Title: carboxypeptidase D (CPD) in Equus caballus [ENSECAP00000018163]

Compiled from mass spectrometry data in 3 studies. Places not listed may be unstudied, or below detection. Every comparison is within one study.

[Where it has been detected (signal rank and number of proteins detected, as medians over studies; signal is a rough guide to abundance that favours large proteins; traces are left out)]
endometrium  rank 830 of 2000 (1 study)
myofibroblasts  rank 1900 of 3200 (1 study)
right atrium  rank 2700 of 4800 (1 study)
right ventricle  rank 2800 of 4600 (1 study)
left atrium  rank 2800 of 4500 (1 study)
left ventricle  rank 2900 of 4500 (1 study)